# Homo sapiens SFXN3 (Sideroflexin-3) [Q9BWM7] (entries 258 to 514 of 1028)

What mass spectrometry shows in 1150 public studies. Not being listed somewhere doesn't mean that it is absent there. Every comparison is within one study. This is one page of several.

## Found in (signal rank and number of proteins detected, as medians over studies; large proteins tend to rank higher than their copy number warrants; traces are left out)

- HBEC3-KT cells; no. 1100 of 4600 (1 study)
- HepAD38 cells; no. 1100 of 4400 (1 study)
- ML-2 cells; no. 1300 of 5800 (1 study)
- SK-N-BE(2) cells; no. 1400 of 6600 (2 studies, 1200 to 1600)
- bone marrow mesenchymal progenitor cells; no. 990 of 3500 (1 study)
- COR-L24 cells; no. 1600 of 8500 (1 study)
- peripheral blood mononuclear cells; no. 1300 of 5900 (5 studies, 1200 to 1500)
- MDA-MB-231 cells; no. 1200 of 4700 (31 studies, middle half 950 to 1700)
- OVCAR-3 cells; no. 1600 of 8700 (2 studies, 1500 to 1700)
- placental villi (Homo sapiens with Zika virus); no. 970 of 3200 (1 study)
- THP-1 cells (Homo sapiens with Mycobacterium marinum); no. 950 of 3100 (1 study)
- HD-MB03 cells; no. 1100 of 4300 (2 studies, 1000 to 1200)
- A375 cells; no. 1300 of 5900 (14 studies, middle half 920 to 1800)
- HT-1080 cells; no. 1200 of 5000 (5 studies, 490 to 1500)
- WI-38 cells; no. 870 of 2500 (1 study)
- meibomian gland carcinoma cells; no. 1100 of 3800 (1 study)
- cardiac fibroblasts; no. 990 of 3200 (2 studies, 660 to 1300)
- low-grade serous ovarian carcinoma cell lines; no. 1300 of 5500 (1 study)
- muscle-tendon tissue; no. 960 of 3000 (1 study)
- intrahepatic cholangiocarcinoma cell lines; no. 900 of 2700 (1 study)
- SNU-387 cells; no. 1400 of 6300 (2 studies, 620 to 2200)
- 451Lu cells; no. 1100 of 4000 (1 study)
- breast cell lines; no. 850 of 2300 (1 study)
- CHME3 cells; no. 1100 of 3800 (1 study)
- glioblastoma; no. 1000 of 3200 (7 studies, 630 to 2400)
- kidney cortex; no. 1000 of 3100 (3 studies, 620 to 1400)
- subcutaneous adipose tissue; no. 1100 of 3900 (3 studies, 580 to 1200)
- monocyte-derived mature dendritic cells (Homo sapiens with Human alphaherpesvirus 1); no. 1100 of 3900 (1 study)
- SaOS-2 cells; no. 1500 of 7000 (1 study)
- HPAF-II cells; no. 940 of 2700 (3 studies, 670 to 1200)
- myotubes; no. 910 of 2500 (3 studies, 460 to 1400)
- exocrine pancreas; no. 1400 of 5800 (2 studies, 1100 to 1600)
- colon; no. 1200 of 4400 (7 studies, 920 to 2900)
- HPNE cells; no. 1300 of 4900 (1 study)
- KM12SM cells; no. 1500 of 6700 (1 study)
- iPSC-derived cortical neurons; no. 1300 of 5500 (2 studies, 420 to 2300)
- mature scar; no. 680 of 1400 (1 study)
- monocytes; no. 980 of 2900 (4 studies, 570 to 1600)
- iPSC-derived cardioids; no. 1200 of 4600 (1 study)
- DU145 cells; no. 1500 of 6200 (2 studies, 950 to 2000)
- neuroepithelial stem cells; no. 1100 of 3200 (1 study)
- HFF-1 cells; no. 1300 of 4700 (4 studies, 1000 to 1600)
- metastatic tumor; no. 850 of 2100 (1 study)
- BJ-5ta cells; no. 1500 of 6400 (1 study)
- SU.86.86 cells; no. 1700 of 7900 (1 study)
- synovial membrane; no. 1600 of 7000 (1 study)
- kidney tubular epithelial cells; no. 1800 of 9200 (1 study)
- ovarian tumor; no. 1600 of 7300 (3 studies, 1100 to 1800)
- HMC3 cells; no. 1700 of 8100 (2 studies, 1200 to 2200)
- lung; no. 1100 of 3400 (9 studies, middle half 980 to 1300)
- left atrium; no. 1400 of 5300 (1 study)
- SW480 cells; no. 1600 of 6900 (7 studies, 1200 to 4900)
- bone marrow; no. 1200 of 3800 (2 studies, 1100 to 1300)
- EGI-1 cells; no. 1400 of 5800 (1 study)
- colorectal adenoma; no. 1400 of 5200 (2 studies, 1000 to 1700)
- C3A cells; no. 1100 of 3400 (1 study)
- head and neck squamous cell carcinoma tumor; no. 1800 of 9200 (1 study)
- frontal lobe; no. 1000 of 3000 (1 study)
- double-positive cells; no. 1500 of 5800 (1 study)
- aortic endothelial cells; no. 1500 of 6100 (2 studies, 1100 to 2000)
- pancreatic duct-like organoids; no. 1400 of 5200 (2 studies, 640 to 2100)
- RPTEC/TERT1 cells; no. 1100 of 3300 (2 studies, 990 to 1200)
- JHOC-5 cells; no. 1600 of 6900 (2 studies, 580 to 2600)
- induced neurons; no. 1600 of 6400 (5 studies, 450 to 4900)
- HK-2 cells (Homo sapiens with Severe acute respiratory syndrome coronavirus 2); no. 1300 of 4300 (1 study)
- MUTZ-3 cells; no. 1300 of 4200 (1 study)
- DAOY cells; no. 1500 of 5900 (2 studies, 1100 to 1900)
- D283 Med cells; no. 1900 of 9600 (1 study)
- tumor pericytes; no. 1500 of 5600 (1 study)
- anus; no. 990 of 2600 (1 study)
- adipocytes; no. 1200 of 3700 (2 studies, 340 to 2100)
- pancreatic islets; no. 1500 of 5800 (2 studies, 970 to 2000)
- CD4+ CAR-T cells; no. 1400 of 5100 (1 study)
- urinary bladder; no. 1300 of 4600 (1 study)
- U2OS cells; no. 1400 of 4800 (20 studies, middle half 1100 to 2100)
- umbilical vein endothelial cells; no. 1300 of 4100 (6 studies, 460 to 2000)
- cartilage chondrocytes; no. 1100 of 3100 (1 study)
- T cells; no. 1200 of 3900 (6 studies, 660 to 1900)
- SK-N-SH cells; no. 1200 of 3300 (1 study)
- breast tumor; no. 1300 of 4100 (7 studies, 550 to 1900)
- hTERT RPE-1 cells; no. 1700 of 7100 (3 studies, 1500 to 1800)
- adipose-derived stem cells; no. 1100 of 3100 (1 study)
- bone marrow stromal cells; no. 1100 of 2800 (2 studies, 890 to 1300)
- MEG-01 cells; no. 1700 of 7300 (2 studies, 430 to 3000)
- UM-UC-3 cells; no. 1300 of 4100 (2 studies, 950 to 1700)
- SUM159PT cells; no. 1500 of 5600 (6 studies, 690 to 3600)
- CD34+ hematopoietic stem/progenitor cells; no. 1700 of 7000 (1 study)
- 22Rv1 cells; no. 1500 of 5100 (8 studies, middle half 900 to 1900)
- colon submucosa/wall; no. 1100 of 3000 (1 study)
- 92-1 cells; no. 1100 of 2900 (1 study)
- dermal microvascular endothelial cells; no. 1700 of 6700 (2 studies, 1600 to 1800)
- MCF10A cells; no. 1400 of 4900 (8 studies, middle half 1100 to 1700)
- small airway; no. 1100 of 2600 (1 study)
- colorectal tumor; no. 1300 of 4000 (5 studies, 750 to 1700)
- mesenchymal stem cells; no. 1400 of 4800 (4 studies, 330 to 2400)
- medulloblastoma; no. 1800 of 7700 (2 studies, 740 to 2900)
- femoral artery; no. 1300 of 3600 (1 study)
- memory T cells; no. 1600 of 5500 (1 study)
- monocyte-derived dendritic cells; no. 970 of 2100 (1 study)
- TT cells; no. 1900 of 8100 (1 study)
- colon organoids; no. 1600 of 5400 (2 studies, 1200 to 1900)
- olfactory neuroepithelial cells; no. 1100 of 2900 (1 study)
- liver spheroids; no. 1600 of 5900 (1 study)
- exocrine pancreas parenchyma; no. 1100 of 2500 (1 study)
- pancreas; no. 1400 of 4500 (5 studies, 1000 to 2300)
- A549-ACE2 cells (Homo sapiens with Severe acute respiratory syndrome-related coronavirus); no. 1600 of 5700 (1 study)
- intracellular in epithelial cells (Pseudomonas aeruginosa with Homo sapiens); no. 1400 of 4200 (1 study)
- T24 cells; no. 1700 of 6400 (2 studies, 1300 to 2100)
- cardiac microtissue; no. 1200 of 3300 (1 study)
- mural thrombus; no. 890 of 1700 (1 study)
- SK-N-BE(2)-C cells; no. 1500 of 4700 (1 study)
- differentiated neural progenitor cells; no. 1700 of 5900 (1 study)
- breast; no. 1100 of 2600 (5 studies, 620 to 2200)
- NCI-H1975 cells; no. 1600 of 5500 (2 studies, 1200 to 2000)
- visceral adipose tissue; no. 1100 of 2400 (2 studies, 940 to 1200)
- interventricular septum; no. 1600 of 5400 (1 study)
- glioma stem cells; no. 1800 of 7000 (3 studies, 1500 to 2000)
- AC16 cells (Homo sapiens with Severe acute respiratory syndrome coronavirus 2); no. 1400 of 4400 (1 study)
- midbrain organoids; no. 1400 of 4400 (2 studies, 690 to 2200)
- CD8+ CAR-T cells; no. 1700 of 6400 (1 study)
- H1299 cells; no. 1900 of 7300 (3 studies, 1100 to 2200)
- epidermal keratinocytes; no. 1200 of 2900 (3 studies, 540 to 2300)
- A1847 cells; no. 1400 of 4400 (1 study)
- RPE1 cells; no. 1300 of 3800 (4 studies, 640 to 1500)
- regulatory T cells; no. 1200 of 3100 (1 study)
- TEX cells; no. 1800 of 6800 (1 study)
- SK-N-SH cells (Homo sapiens with West Nile virus); no. 1200 of 3200 (1 study)
- cortical neurons; no. 1000 of 2200 (1 study)
- adrenal medulla; no. 1100 of 2400 (1 study)
- induced regulatory T cells; no. 1300 of 3500 (1 study)
- A549 cells (Homo sapiens with Human adenovirus C serotype 5); no. 1700 of 5600 (1 study)
- Panc 10.05 cells; no. 1700 of 5500 (1 study)
- oral squamous cell carcinoma; no. 1500 of 4600 (1 study)
- HCA2 fibroblasts; no. 1000 of 2000 (1 study)
- prostate; no. 1500 of 4700 (2 studies, 1500 to 1600)
- keratinocytes; no. 1400 of 4100 (6 studies, 750 to 1700)
- iPSC-derived retinal pigment epithelium; no. 2000 of 7600 (1 study)
- SK-N-SH cells (Homo sapiens with Japanese encephalitis virus); no. 1300 of 3200 (1 study)
- pancreatic stroma; no. 1000 of 2000 (1 study)
- LPS141 cells; no. 1800 of 6600 (1 study)
- CD3+ T cells; no. 1300 of 3100 (1 study)
- ME-1 cells; no. 1700 of 5800 (1 study)
- A549 cells; no. 1800 of 6300 (25 studies, middle half 1500 to 2100)
- A549 cells (Homo sapiens with Influenza B virus); no. 1700 of 5300 (1 study)
- Mono-Mac-6 cells; no. 1800 of 6000 (1 study)
- trigeminal ganglion; no. 1100 of 2300 (1 study)
- HK-2 cells; no. 1600 of 4600 (2 studies, 700 to 2400)
- A549 cells (Homo sapiens with Influenza A virus); no. 1900 of 7100 (4 studies, 1200 to 2300)
- intervertebral disc; no. 860 of 1400 (1 study)
- duodenum; no. 790 of 1200 (1 study)
- terminal ileum; no. 900 of 1500 (1 study)
- MelJuSo cells; no. 1600 of 5000 (2 studies, 1000 to 2300)
- left ventricle myocardium; no. 1200 of 2700 (2 studies, 1100 to 1300)
- iPSC-derived cardiac cells; no. 1900 of 6800 (1 study)
- Caco-2 cells (Homo sapiens with Severe acute respiratory syndrome coronavirus 2); no. 1700 of 5100 (4 studies, 1100 to 4300)
- skull bone marrow; no. 1500 of 4300 (1 study)
- bone marrow leukemic blasts; no. 1100 of 2200 (1 study)
- differentiated SH-SY5Y cells; no. 850 of 1300 (1 study)
- urothelial tumor cells; no. 1400 of 3700 (1 study)
- MOLM-13 cells; no. 1600 of 4800 (4 studies, 940 to 2300)
- diffuse intrinsic pontine glioma cells; no. 1200 of 2600 (1 study)
- A375R cells; no. 1800 of 5600 (1 study)
- foreskin fibroblasts; no. 1300 of 3000 (3 studies, 750 to 2800)
- lung airway cells; no. 900 of 1500 (1 study)
- bronchial epithelial cells; no. 1700 of 5500 (1 study)
- circulating osteoprogenitor cells; no. 1300 of 2900 (1 study)
- HaCaT cells; no. 1600 of 4900 (6 studies, 610 to 3800)
- RD cells (Homo sapiens with Enterovirus A71); no. 1200 of 2600 (1 study)
- myoblasts; no. 1400 of 3400 (1 study)
- meninges; no. 1200 of 2800 (2 studies, 570 to 1900)
- CD8+ T cells; no. 1100 of 2400 (2 studies, 1100 to 1200)
- myoblasts (Homo sapiens with Zika virus); no. 1400 of 3300 (1 study)
- NCI-H2030 cells; no. 1800 of 5600 (2 studies, 1700 to 1900)
- CD8+ T cell clones; no. 1300 of 2800 (1 study)
- middle temporal gyrus; no. 1400 of 3200 (1 study)
- GAMG cells; no. 2000 of 7000 (2 studies, 1500 to 2500)
- OV231 cells; no. 2000 of 7200 (1 study)
- 293T cells (Homo sapiens with Severe acute respiratory syndrome coronavirus 2); no. 2100 of 7600 (1 study)
- MRC-5 cells; no. 850 of 1300 (1 study)
- SW1710 cells; no. 1200 of 2500 (1 study)
- SK-N-BE(2) cells (Homo sapiens with Human alphaherpesvirus 3); no. 1800 of 5600 (1 study)
- nasal epithelium ALI culture (Homo sapiens with Severe acute respiratory syndrome coronavirus 2); no. 1600 of 4300 (1 study)
- PL45 cells; no. 1200 of 2500 (1 study)
- MAST109 cells; no. 2200 of 8700 (1 study)
- pluripotent stem cell-derived neurons; no. 1500 of 4100 (1 study)
- chronic lymphocytic leukemia cells; no. 1500 of 3800 (3 studies, 1200 to 1600)
- bronchial epithelial cells (Homo sapiens with Severe acute respiratory syndrome coronavirus 2); no. 1800 of 5400 (1 study)
- fibroblasts (Homo sapiens with human cytomegalovirus); no. 2000 of 6600 (1 study)
- cerebral organoids; no. 1900 of 6500 (6 studies, 1100 to 4100)
- gastric cancer cell lines; no. 2100 of 7500 (1 study)
- MO3.13 cells; no. 1200 of 2600 (2 studies, 1000 to 1500)
- retinal pigment epithelium; no. 2000 of 7100 (1 study)
- nasal epithelium ALI culture; no. 1600 of 4300 (1 study)
- glomerulus; no. 1000 of 1800 (4 studies, 700 to 1700)
- conventional CD4+ T cells; no. 1300 of 3000 (1 study)
- LM3 cells; no. 1800 of 5300 (1 study)
- heart left ventricle; no. 1600 of 4300 (4 studies, 1100 to 2400)
- bronchial epithelial cells (Homo sapiens with Severe acute respiratory syndrome-related coronavirus); no. 1800 of 5400 (1 study)
- blood; no. 1400 of 3400 (1 study)
- Hep3B2.1-7 cells; no. 2000 of 6600 (1 study)
- kidney organoids; no. 1600 of 4200 (1 study)
- tonsil; no. 1700 of 5000 (1 study)
- LNCaP cells; no. 1700 of 5000 (8 studies, middle half 980 to 2000)
- HepG2 cells; no. 1900 of 6000 (20 studies, middle half 1500 to 2600)
- KYSE-270 cells; no. 2300 of 8300 (1 study)
- epidermis; no. 1200 of 2300 (3 studies, 850 to 1600)
- anterior lens capsule; no. 1800 of 5500 (1 study)
- SK-OV-3 cells; no. 1600 of 4400 (4 studies, 810 to 2400)
- HFFF-TERT fibroblasts (Homo sapiens with Human betaherpesvirus 5); no. 2100 of 7000 (2 studies, 1700 to 2500)
- fibroblasts; no. 2100 of 6800 (5 studies, 1100 to 3700)
- neuroblastoma cells; no. 1500 of 3800 (1 study)
- PLB-985 cells; no. 1900 of 5900 (1 study)
- H1975 cells; no. 1400 of 3000 (1 study)
- HPAC cells; no. 1600 of 4100 (2 studies, 1400 to 1900)
- LN-229 cells; no. 1400 of 2900 (1 study)
- EOL-1 cells; no. 1900 of 5900 (1 study)
- HT-29 cells; no. 2200 of 7500 (5 studies, 1000 to 4500)
- SUIT-2.028 cells; no. 1100 of 1700 (1 study)
- 293T cells; no. 2200 of 7600 (1 study)
- H226 cells; no. 1400 of 3100 (1 study)
- A549-ACE2 cells (Homo sapiens with Severe acute respiratory syndrome coronavirus 2); no. 2000 of 6000 (2 studies, 1600 to 2400)
- OCI-AML5 cells; no. 2000 of 5900 (1 study)
- OCI-AML2 cells; no. 1900 of 5200 (2 studies, 1400 to 2300)
- iPSC-derived myoblasts; no. 1900 of 5700 (1 study)
- Hs 766T cells; no. 1300 of 2400 (2 studies, 1100 to 1500)
- esophagus; no. 2000 of 5800 (3 studies, 1600 to 2700)
- AC16 cells; no. 2100 of 6500 (2 studies, 1300 to 2800)
- NCI-H838 cells; no. 1400 of 3100 (1 study)
- SW620 cells; no. 2100 of 6800 (3 studies, 850 to 3500)
- SKM-1 cells; no. 2000 of 6000 (1 study)
- Calu-3 cells (Homo sapiens with Severe acute respiratory syndrome coronavirus 2); no. 2200 of 7400 (4 studies, 1400 to 3400)
- cardiac organoids; no. 1900 of 5200 (2 studies, 1100 to 2700)
- A549-hACE2 cells; no. 2100 of 6700 (1 study)
- A549-ACE2 cells; no. 2000 of 6000 (2 studies, 1700 to 2400)
- MCF-7 cells; no. 2100 of 6400 (17 studies, middle half 1700 to 3800)
- SW1463 cells; no. 2400 of 8600 (1 study)
- RKO cells; no. 1900 of 5200 (5 studies, 1600 to 2500)
- right atrial appendage; no. 1600 of 3900 (1 study)
- pleura; no. 1900 of 5500 (1 study)
- outer annulus fibrosus; no. 1000 of 1500 (1 study)
- A549-hACE2 cells (Homo sapiens with Severe acute respiratory syndrome coronavirus 2); no. 2100 of 6700 (1 study)
- Mast97 cells; no. 2500 of 8700 (1 study)
- QH cells; no. 1600 of 3500 (1 study)
- HUVEC-CS cells; no. 2000 of 5900 (1 study)
- skeletal muscle; no. 1500 of 3300 (2 studies, 1300 to 1700)
- cerebellar cortex; no. 1000 of 1500 (1 study)
- CFPAC-1 cells; no. 1200 of 2200 (2 studies, 1100 to 1300)
- honeycomb cyst airway; no. 1600 of 3500 (1 study)
- OKF6/TERT1 cells; no. 1700 of 4100 (1 study)
- A2780 cells; no. 2300 of 7300 (1 study)
- gastric tumor tissue immune cells; no. 1100 of 1600 (1 study)
- sensorimotor cortex; no. 1500 of 3200 (1 study)
- CD34+ bone marrow cells; no. 1700 of 4100 (1 study)
- mesangial cells; no. 2200 of 6800 (1 study)
- neural progenitor cells; no. 2000 of 5700 (1 study)
- renal proximal tubular epithelial cells; no. 2300 of 7500 (1 study)
- KG-1a cells; no. 2100 of 6000 (1 study)